SAOUHSC_02447 (PKS_ER domain-containing protein), Staphylococcus aureus

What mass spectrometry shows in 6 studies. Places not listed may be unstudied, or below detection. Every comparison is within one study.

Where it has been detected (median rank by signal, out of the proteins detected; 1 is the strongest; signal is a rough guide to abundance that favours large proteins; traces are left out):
cultured cells  rank 510 of 1500 (5 studies, 380 to 600)

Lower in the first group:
Staphylococcus aureus USA300 JE2 strains grown in Mueller-Hinton broth; monensin-resistant mutant 2 vs susceptible parent strain: 1.7× (n=2)
Staphylococcus aureus USA300 JE2 strains grown in Mueller-Hinton broth; monensin-resistant mutant 4 vs susceptible parent strain: 1.8× (n=2)